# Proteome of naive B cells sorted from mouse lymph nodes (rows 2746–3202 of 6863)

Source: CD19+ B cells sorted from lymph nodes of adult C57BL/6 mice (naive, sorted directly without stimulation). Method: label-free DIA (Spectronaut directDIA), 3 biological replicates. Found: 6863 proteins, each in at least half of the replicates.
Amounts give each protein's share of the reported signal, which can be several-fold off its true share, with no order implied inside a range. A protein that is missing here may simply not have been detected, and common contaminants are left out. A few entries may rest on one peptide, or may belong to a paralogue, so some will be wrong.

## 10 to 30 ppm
Aarsd1 Alanyl-tRNA editing protein Aarsd1
Abhd17b Alpha/beta hydrolase domain-containing protein 17B
Abraxas1 BRCA1-A complex subunit Abraxas 1
Actl6b Actin-like protein 6B
Actr5 Actin-related protein 5
Ado 2-aminoethanethiol dioxygenase
Agpat3 1-acyl-sn-glycerol-3-phosphate acyltransferase gamma
Akap12 A-kinase anchor protein 12
Akap8l A-kinase anchor protein 8-like
Aldh6a1 Methylmalonate-semialdehyde/malonate-semialdehyde dehydrogenase [acylating], mitochondrial
Alkbh5 RNA demethylase ALKBH5
Amdhd2 N-acetylglucosamine-6-phosphate deacetylase
Anapc5 Anaphase-promoting complex subunit 5
Anapc7 Anaphase-promoting complex subunit 7
Angel2 Protein angel homolog 2
Arid2 AT-rich interactive domain-containing protein 2
Arrb1 Beta-arrestin-1
Asap1 Arf-GAP with SH3 domain, ANK repeat and PH domain-containing protein 1
Atad1 Outer mitochondrial transmembrane helix translocase
Ate1 Arginyl-tRNA--protein transferase 1
Atf7ip Activating transcription factor 7-interacting protein 1
Atg7 Ubiquitin-like modifier-activating enzyme ATG7
Atp2b1 Plasma membrane calcium-transporting ATPase 1
Atp5if1 ATPase inhibitor, mitochondrial
Atp5mj ATP synthase F(0) complex subunit j, mitochondrial
Atp6v0a1 V-type proton ATPase 116 kDa subunit a 1
Atp6v1g1 V-type proton ATPase subunit G 1
Atxn10 Ataxin-10
Bach2 Transcription regulator protein BACH2
Bak1 Bcl-2 homologous antagonist/killer
Bcar3 Breast cancer anti-estrogen resistance protein 3 homolog
Bloc1s5 Biogenesis of lysosome-related organelles complex 1 subunit 5
Bmp2k BMP-2-inducible protein kinase
Bms1 Q6BMS1 homolog, ribosome assembly protein (Yeast)
Bnip1 Vesicle transport protein SEC20
Bola1 BolA-like protein 1
Borcs6 BLOC-1-related complex subunit 6
Braf Serine/threonine-protein kinase B-raf
Brd3 Bromodomain-containing protein 3
Brd9 Bromodomain-containing protein 9
Bzw2 eIF5-mimic protein 1
C4b Complement C4-B
Cactin Splicing factor Cactin
Calhm2 Calcium homeostasis modulator protein 2
Cand2 Cullin-associated NEDD8-dissociated protein 2
Capn2 Calpain-2 catalytic subunit
Cblb E3 ubiquitin-protein ligase CBL-B
Ccdc124 Coiled-coil domain-containing protein 124
Ccdc9 Coiled-coil domain-containing protein 9
Ccnk Cyclin-K
Ccz1 Vacuolar fusion protein CCZ1 homolog
Cd44 CD44 antigen
Cdc16 Cell division cycle protein 16 homolog
Cdk5 Cyclin-dependent kinase 5
Cdt1 DNA replication factor Cdt1
Cebpz CCAAT/enhancer-binding protein zeta
Cenpc Centromere protein C
Cep120 Centrosomal protein of 120 kDa
Cep170 Centrosomal protein of 170 kDa
Cep192 E9Q4Centrosomal protein 192
Cep350 Centrosome-associated protein 350
Cfap20 Cilia- and flagella-associated protein 20
Chkb Choline/ethanolamine kinase
Chm Rab proteins geranylgeranyltransferase component A 1
Ciapin1 Anamorsin
Clasp1 CLIP-associating protein 1
Clec2d C-type lectin domain family 2 member D
Cnot10 CCR4-NOT transcription complex subunit 10
Cnot3 CCR4-NOT transcription complex subunit 3
Cnpy2 Protein canopy homolog 2
Cnpy4 Protein canopy homolog 4
Coasy Bifunctional coenzyme A synthase
Cops7a COP9 signalosome complex subunit 7a
Cops8 COP9 signalosome complex subunit 8
Cpsf4 Cleavage and polyadenylation specificity factor subunit 4
Cryzl1 Quinone oxidoreductase-like protein 1
Cstf2t Cleavage stimulation factor subunit 2 tau variant
Ctc1 CST complex subunit CTC1
Cxxc1 CXXC-type zinc finger protein 1
Cyld Ubiquitin carboxyl-terminal hydrolase CYLD
Daxx Death domain-associated protein 6
Dbr1 Lariat debranching enzyme
Dcaf7 DDB1- and CUL4-associated factor 7
Dcp1b mRNA-decapping enzyme 1B
Dctn3 Dynactin subunit 3
Dcxr L-xylulose reductase
Ddrgk1 DDRGK domain-containing protein 1
Ddx50 ATP-dependent RNA helicase DDX50
Ddx51 ATP-dependent RNA helicase DDX51
Derl1 Derlin-1
Dgka Diacylglycerol kinase alpha
Dhx35 A2RNA helicase
Diablo Diablo IAP-binding mitochondrial protein
Dis3l2 DIS3-like exonuclease 2
Dnajc3 DnaJ homolog subfamily C member 3
Dok1 Docking protein 1
Dstn Destrin
Dtymk Thymidylate kinase
Ech1 Delta(3,5)-Delta(2,4)-dienoyl-CoA isomerase, mitochondrial
Eef1e1 Eukaryotic translation elongation factor 1 epsilon-1
Eif1ax Eukaryotic translation initiation factor 1A, X-chromosomal
Eif2b3 B1Eukaryotic translation initiation factor 2B, subunit 3
Elf2 ETS-related transcription factor Elf-2
Elof1 Transcription elongation factor 1 homolog
Endog Endonuclease G, mitochondrial
Entpd5 Ectonucleoside triphosphate diphosphohydrolase 5
Eny2 Transcription and mRNA export factor ENY2
Epn1 Epsin-1
Ercc3 General transcription and DNA repair factor IIH helicase/translocase subunit XPB
Ercc4 DNA repair endonuclease XPF
Exoc1 Exocyst complex component 1
Exoc2 Exocyst complex component 2
Exoc4 Exocyst complex component 4
Exoc5 Exocyst complex component 5
Exoc6 Exocyst complex component 6
F2 Prothrombin
Fam114a2 Protein FAM114A2
Fam136a Protein FAM136A
Fcf1 rRNA-processing protein FCF1 homolog
Fcho1 F-BAR domain only protein 1
Fcsk L-fucose kinase
Fech Ferrochelatase, mitochondrial
Fgfr1op2 FGFR1 oncogene partner 2 homolog
Fhl3 Four and a half LIM domains protein 3
Fignl1 Fidgetin-like protein 1
Fkbp8 Peptidyl-prolyl cis-trans isomerase FKBP8
Fmr1 Fragile X messenger ribonucleoprotein 1
Fn1 Fibronectin
Fn3krp Ketosamine-3-kinase
Fnbp4 Formin-binding protein 4
Fnta Protein farnesyltransferase/geranylgeranyltransferase type-1 subunit alpha
Foxo1 Forkhead box protein O1
Ftsj3 pre-rRNA 2'-O-ribose RNA methyltransferase FTSJ3
Galt Galactose-1-phosphate uridylyltransferase
Gbe1 1,4-alpha-glucan-branching enzyme
Gbp4 Guanylate-binding protein 4
Gbp7 Guanylate-binding protein 7
Gclc Glutamate--cysteine ligase catalytic subunit
Gdpgp1 GDP-D-glucose phosphorylase 1
Gga1 ADP-ribosylation factor-binding protein GGA1
Gigyf2 GRB10-interacting GYF protein 2
Glb1 Beta-galactosidase
Gm12250 Interferon-gamma-inducible GTPase 10
Gm2a Ganglioside GM2 activator
Gmds GDP-mannose 4,6 dehydratase
Gmpr2 GMP reductase 2
Gnl1 Guanine nucleotide-binding protein-like 1
Gnpat Dihydroxyacetone phosphate acyltransferase
Gnpda2 Glucosamine-6-phosphate deaminase 2
Gnpnat1 Glucosamine 6-phosphate N-acetyltransferase
Golga2 Golgin subfamily A member 2
Golga5 Golgin subfamily A member 5
Gsk3a Glycogen synthase kinase-3 alpha
Gsk3b Glycogen synthase kinase-3 beta
Gss Glutathione synthetase
Gtf3c3 Q3General transcription factor IIIC, polypeptide 3
Gtf3c5 General transcription factor 3C polypeptide 5
Guk1 Guanylate kinase
Gys1 Glycogen [starch] synthase, muscle
H2ax Histone H2AX
H3-5 Histone H3.3C
Hars2 Histidine--tRNA ligase, mitochondrial
Hat1 Histone acetyltransferase type B catalytic subunit
Hdhd2 Haloacid dehalogenase-like hydrolase domain-containing protein 2
Hdhd5 Haloacid dehalogenase-like hydrolase domain-containing 5
Hexim1 Protein HEXIM1
Hgsnat Heparan-alpha-glucosaminide N-acetyltransferase
Hs1bp3 HCLS1-binding protein 3
Igf2r Cation-independent mannose-6-phosphate receptor
Igkv12-41 Immunoglobulin kappa chain variable 12-41
Iglc1 Ig lambda-1 chain C region
Ikbkg NF-kappa-B essential modulator
Imp4 U3 small nucleolar ribonucleoprotein protein IMP4
Insrr Insulin receptor-related protein
Ints6 Integrator complex subunit 6
Ints8 Integrator complex subunit 8
Irak3 Interleukin-1 receptor-associated kinase 3
Irf2 Interferon regulatory factor 2
Irf2bp2 Interferon regulatory factor 2-binding protein 2
Irf9 Interferon regulatory factor 9
Isoc2a Isochorismatase domain-containing protein 2A
Isy1 Pre-mRNA-splicing factor ISY1 homolog
Itgb7 Integrin beta-7
Itih3 Inter-alpha-trypsin inhibitor heavy chain H3
Jpt2 Jupiter microtubule associated homolog 2
Kdm3a Lysine-specific demethylase 3A
Keap1 Kelch-like ECH-associated protein 1
Klc4 Kinesin light chain 4
Kmt2a Histone-lysine N-methyltransferase 2A
Kri1 Protein KRI1 homolog
Ktn1 Kinectin
Lamtor2 Ragulator complex protein LAMTOR2
Lamtor3 Ragulator complex protein LAMTOR3
Ldah Lipid droplet-associated hydrolase
Leng8 Leukocyte receptor cluster member 8 homolog
Leo1 RNA polymerase-associated protein LEO1
Lgmn Legumain
Lig1 DNA ligase 1
Lman1 Protein ERGIC-53
Lmna Prelamin-A/C
Lpcat3 Lysophospholipid acyltransferase 5
Lrrc40 Leucine-rich repeat-containing protein 40
LRWD1 Leucine-rich repeat and WD repeat-containing protein 1
Ly86 Lymphocyte antigen 86
Lyar Cell growth-regulating nucleolar protein
Map2k3 Dual specificity mitogen-activated protein kinase kinase 3
Map4k4 Mitogen-activated protein kinase kinase kinase kinase 4
Mapkapk2 MAP kinase-activated protein kinase 2
Mapre2 Microtubule-associated protein RP/EB family member 2
Marcks Myristoylated alanine-rich C-kinase substrate
Mau2 MAU2 chromatid cohesion factor homolog
Mccc2 Methylcrotonoyl-CoA carboxylase beta chain, mitochondrial
Mcl1 Induced myeloid leukemia cell differentiation protein Mcl-1 homolog
Med14 Mediator of RNA polymerase II transcription subunit 14
Med16 Mediator of RNA polymerase II transcription subunit 16
Med23 Mediator of RNA polymerase II transcription subunit 23
Mepce 7SK snRNA methylphosphate capping enzyme
Mesd LRP chaperone MESD
Metap1 Methionine aminopeptidase 1
Mettl13 eEF1A lysine and N-terminal methyltransferase
Mfge8 Lactadherin
Mfn2 Mitofusin-2
Micos13 MICOS complex subunit MIC13
Mlycd Malonyl-CoA decarboxylase, mitochondrial
Mmtag2 Multiple myeloma tumor-associated protein 2 homolog
Mob2 MOB kinase activator 2
Morc2a ATPase MORC2A
Mphosph10 U3 small nucleolar ribonucleoprotein protein MPP10
Mpi Mannose-6-phosphate isomerase
Mpp1 55 kDa erythrocyte membrane protein
Mrpl15 Large ribosomal subunit protein uL15m
Mrpl37 Large ribosomal subunit protein mL37
Mrpl39 Large ribosomal subunit protein mL39
Mrpl41 Large ribosomal subunit protein mL41
Mrpl46 Large ribosomal subunit protein mL46
Mrps22 Small ribosomal subunit protein mS22
Mrps30 Large ribosomal subunit protein mL65
Mrps31 Small ribosomal subunit protein mS31
Mrps9 Small ribosomal subunit protein uS9m
Mtmr6 Phosphatidylinositol-3,5-bisphosphate 3-phosphatase MTMR6
Mtnd4 NADH-ubiquinone oxidoreductase chain 4
Mtpn Myotrophin
Mtss1 Protein MTSS 1
Mug1 Murinoglobulin-1
Mycbp c-Myc-binding protein
Mydgf Myeloid-derived growth factor
N4bp2 F8NEDD4 binding protein 2
Naa10 N-alpha-acetyltransferase 10
Naa25 N-alpha-acetyltransferase 25, NatB auxiliary subunit
Nadk2 NAD kinase 2, mitochondrial
Naxd ATP-dependent (S)-NAD(P)H-hydrate dehydratase
Ncor2 Nuclear receptor corepressor 2
Ndufb3 NADH dehydrogenase [ubiquinone] 1 beta subcomplex subunit 3
Ndufb5 NADH dehydrogenase [ubiquinone] 1 beta subcomplex subunit 5, mitochondrial
Ndufs4 NADH dehydrogenase [ubiquinone] iron-sulfur protein 4, mitochondrial
Nedd1 Protein NEDD1
Nelfe Negative elongation factor E
Nfatc2 Nuclear factor of activated T-cells, cytoplasmic 2
Nfkbie NF-kappa-B inhibitor epsilon
Ngdn Neuroguidin
Nip7 60S ribosome subunit biogenesis protein NIP7 homolog
Nkap NF-kappa-B-activating protein
Nle1 Notchless protein homolog 1
Nlrc4 NLR family CARD domain-containing protein 4
Noc2l Nucleolar complex protein 2 homolog
Nol11 Nucleolar protein 11
Nol9 Polynucleotide 5'-hydroxyl-kinase NOL9
Npc2 NPC intracellular cholesterol transporter 2
Nsd3 Histone-lysine N-methyltransferase NSD3
Nsmaf Protein FAN
Nsmce3 Non-structural maintenance of chromosomes element 3 homolog
Nubp1 Cytosolic Fe-S cluster assembly factor NUBP1
Nubp2 Cytosolic Fe-S cluster assembly factor NUBP2
Nudcd3 NudC domain-containing protein 3
Nup35 Nucleoporin NUP35
Nup43 Nucleoporin Nup43
Oas3 2'-5'-oligoadenylate synthase 3
Oasl1 2'-5'-oligoadenylate synthase-like protein 1
Oga Protein O-GlcNAcase
Osbpl9 Oxysterol-binding protein-related protein 9
Otud4 OTU domain-containing protein 4
Oxr1 Oxidation resistance protein 1
P01864 Ig gamma-2A chain C region secreted form
Pag1 Phosphoprotein associated with glycosphingolipid-enriched microdomains 1
Parg Poly(ADP-ribose) glycohydrolase
Pcbd2 Pterin-4-alpha-carbinolamine dehydratase 2
Pcm1 Pericentriolar material 1 protein
Pcyt2 Ethanolamine-phosphate cytidylyltransferase
Pdcl3 Phosducin-like protein 3
Pdhx Pyruvate dehydrogenase protein X component, mitochondrial
Pdk1 [Pyruvate dehydrogenase (acetyl-transferring)] kinase isozyme 1, mitochondrial
Pfkfb4 6-phosphofructo-2-kinase/fructose-2,6-bisphosphatase 4
Pgam5 Serine/threonine-protein phosphatase PGAM5, mitochondrial
Pi4k2a Phosphatidylinositol 4-kinase type 2-alpha
Pigt GPI-anchor transamidase component PIGT
Pikfyve 1-phosphatidylinositol 3-phosphate 5-kinase
Pip4k2c Phosphatidylinositol 5-phosphate 4-kinase type-2 gamma
Pithd1 PITH domain-containing protein 1
Pitpnm1 Membrane-associated phosphatidylinositol transfer protein 1
Plbd1 Phospholipase B-like 1
Pno1 RNA-binding protein PNO1
Pofut1 GDP-fucose protein O-fucosyltransferase 1
Polr1b DNA-directed RNA polymerase I subunit RPA2
Polr1c DNA-directed RNA polymerases I and III subunit RPAC1
Ppan Suppressor of SWI4 1 homolog
Ppcs Phosphopantothenate--cysteine ligase
Ppip5k2 Inositol hexakisphosphate and diphosphoinositol-pentakisphosphate kinase 2
Ppm1a Protein phosphatase 1A
Ppox Protoporphyrinogen oxidase
Ppp2ca Serine/threonine-protein phosphatase 2A catalytic subunit alpha isoform
Ppp2r5c Serine/threonine-protein phosphatase 2A 56 kDa regulatory subunit gamma isoform
Ppp3cb Serine/threonine-protein phosphatase 2B catalytic subunit beta isoform
Ppp3r1 Calcineurin subunit B type 1
Ppp4r1 Serine/threonine-protein phosphatase 4 regulatory subunit 1
Prex1 Phosphatidylinositol 3,4,5-trisphosphate-dependent Rac exchanger 1 protein
Prorsd1 Prolyl-tRNA synthetase associated domain-containing protein 1
Pstpip1 Proline-serine-threonine phosphatase-interacting protein 1
Pts 6-pyruvoyl tetrahydrobiopterin synthase
Pygm Glycogen phosphorylase, muscle form
Rala Ras-related protein Ral-A
Rapgef1 A0A5F8Rap guanine nucleotide exchange factor (GEF) 1
Rasa2 Ras GTPase-activating protein 2
Rassf4 Ras association domain-containing protein 4
Rassf5 Ras association domain-containing protein 5
Rbck1 RanBP-type and C3HC4-type zinc finger-containing protein 1
Rcor1 REST corepressor 1
Rexo2 Oligoribonuclease, mitochondrial
Rexo4 RNA exonuclease 4
Rheb GTP-binding protein Rheb
Rhot1 Mitochondrial Rho GTPase 1
Rida 2-iminobutanoate/2-iminopropanoate deaminase
Ring1 E3 ubiquitin-protein ligase RING1
Ripk1 Receptor-interacting serine/threonine-protein kinase 1
Rpap3 RNA polymerase II-associated protein 3
Rpf2 Ribosome production factor 2 homolog
Rrm1 Ribonucleoside-diphosphate reductase large subunit
Rsbn1 Lysine-specific demethylase 9
Rsbn1l D3Z0Round spermatid basic protein 1-like
S100a11 Protein S100-A11
Sap130 Histone deacetylase complex subunit SAP130
Scaf8 SR-related and CTD-associated factor 8
Scrn2 Secernin-2
Scyl1 N-terminal kinase-like protein
Scyl2 SCY1-like protein 2
Sdad1 Protein SDA1 homolog
Sde2 Splicing regulator SDE2
Sdr39u1 Epimerase family protein SDR39U1
Sec11c Signal peptidase complex catalytic subunit SEC11C
Selenot Thioredoxin reductase-like selenoprotein T
Sephs2 Selenide, water dikinase 2
Serpinb9 Leukocyte elastase inhibitor
Serpinf1 Pigment epithelium-derived factor
Setd2 Histone-lysine N-methyltransferase SETD2
Sfswap Splicing factor, suppressor of white-apricot homolog
Sh2d3c SH2 domain-containing protein 3C
Sh3glb2 Endophilin-B2
Shc1 SHC-transforming protein 1
Sirt2 NAD-dependent protein deacetylase sirtuin-2
Slain2 SLAIN motif-containing protein 2
Slc12a6 Solute carrier family 12 member 6
Slc27a4 Long-chain fatty acid transport protein 4
Slc3a2 Amino acid transporter heavy chain SLC3A2
Slx9 Ribosome biogenesis protein SLX9 homolog
Smarcal1 SWI/SNF-related matrix-associated actin-dependent regulator of chromatin subfamily A-like protein 1
Snf8 Vacuolar-sorting protein SNF8
Snx20 Sorting nexin-20
Snx4 Sorting nexin-4
Snx8 Sorting nexin-8
Sos1 Son of sevenless homolog 1
Sp3 Transcription factor Sp3
Spg11 Spatacsin
Spg21 Maspardin
Sptlc2 Serine palmitoyltransferase 2
Sqstm1 Sequestosome-1
Srcap A0A087Snf2-related CREBBP activator protein
Srek1 Splicing regulatory glutamine/lysine-rich protein 1
Srp9 Signal recognition particle 9 kDa protein
Srpra Signal recognition particle receptor subunit alpha
Steep1 STING ER exit protein
Stk11ip Serine/threonine-protein kinase 11-interacting protein
Strn3 Striatin-3
Stx8 Syntaxin-8
Suds3 Sin3 histone deacetylase corepressor complex component SDS3
Syngr2 Synaptogyrin-2
Taf1 Transcription initiation factor TFIID subunit 1
Taf2 Transcription initiation factor TFIID subunit 2
Taf5 Transcription initiation factor TFIID subunit 5
Tapbpl Tapasin-related protein
Tars2 Threonine--tRNA ligase, mitochondrial
Tax1bp1 Tax1-binding protein 1 homolog
Tbc1d13 TBC1 domain family member 13
Tbcc Tubulin-specific chaperone C
Tbck TBC domain-containing protein kinase-like protein
Tbpl1 TATA box-binding protein-like 1
Tbrg4 FAST kinase domain-containing protein 4
Tfrc Transferrin receptor protein 1
Thoc3 THO complex subunit 3
Thoc7 THO complex subunit 7 homolog
Timm13 Mitochondrial import inner membrane translocase subunit Tim13
Tmem14c Transmembrane protein 14C
Tmem209 Transmembrane protein 209
Tmem33 Transmembrane protein 33
Tnpo2 Transportin-2
Tp53rkb EKC/KEOPS complex subunit Tp53rkb
Tprg1l Tumor protein p63-regulated gene 1-like protein
Traf2 TNF receptor-associated factor 2
Tram1 Translocating chain-associated membrane protein 1
Trappc3 Trafficking protein particle complex subunit 3
Trappc4 Trafficking protein particle complex subunit 4
Trappc6b Trafficking protein particle complex subunit 6B
Trim14 Tripartite motif-containing protein 14
Trim21 E3 ubiquitin-protein ligase TRIM21
Trim65 E3 ubiquitin-protein ligase TRIM65
Trmt1 tRNA (guanine(26)-N(2))-dimethyltransferase
Trmt10c tRNA methyltransferase 10 homolog C
Trpv2 Transient receptor potential cation channel subfamily V member 2
Txndc12 Thioredoxin domain-containing protein 12
Uba5 Ubiquitin-like modifier-activating enzyme 5
Ube2q1 Ubiquitin-conjugating enzyme E2 Q1
Ube4a Ubiquitin conjugation factor E4 A
Ubfd1 Ubiquitin domain-containing protein UBFD1
Ubr2 E3 ubiquitin-protein ligase UBR2
Ufc1 Ubiquitin-fold modifier-conjugating enzyme 1
Ufm1 Ubiquitin-fold modifier 1
Uprt Uracil phosphoribosyltransferase homolog
Urod Uroporphyrinogen decarboxylase
Usp48 Ubiquitin carboxyl-terminal hydrolase 48
Usp8 Ubiquitin carboxyl-terminal hydrolase 8
Utp3 Something about silencing protein 10
Vamp3 Vesicle-associated membrane protein 3
Vezf1 Q5Vascular endothelial zinc finger 1
Vma22 Vacuolar ATPase assembly protein VMA22
Vps26c Vacuolar protein sorting-associated protein 26C
Vps28 Vacuolar protein sorting-associated protein 28 homolog
Vps41 Vacuolar protein sorting-associated protein 41 homolog
Vps45 Vacuolar protein sorting-associated protein 45
Washc1 WASH complex subunit 1
Wdr11 WD repeat-containing protein 11
Wdr26 WD repeat-containing protein 26
Wdr4 tRNA (guanine-N(7)-)-methyltransferase non-catalytic subunit WDR4
Wdr55 WD repeat-containing protein 55
Wdr6 tRNA (34-2'-O)-methyltransferase regulator WDR6
Wdr7 WD repeat-containing protein 7
Wdr74 WD repeat-containing protein 74
Wdr77 Methylosome protein WDR77
Wipi2 WD repeat domain phosphoinositide-interacting protein 2
Wrnip1 ATPase WRNIP1
Zbed5 B2Coiled-coil-helix-coiled-coil-helix domain containing 2-like
Zc3h13 Zinc finger CCCH domain-containing protein 13
Zc3hc1 Zinc finger C3HC-type protein 1
Zfyve26 Zinc finger FYVE domain-containing protein 26
Zhx2 Zinc fingers and homeoboxes protein 2
Zmynd11 Zinc finger MYND domain-containing protein 11
Znf143 Zinc finger protein 143
Znf148 Zinc finger protein 148
Znf326 DBIRD complex subunit ZNF326
Znfx1 NFX1-type zinc finger-containing protein 1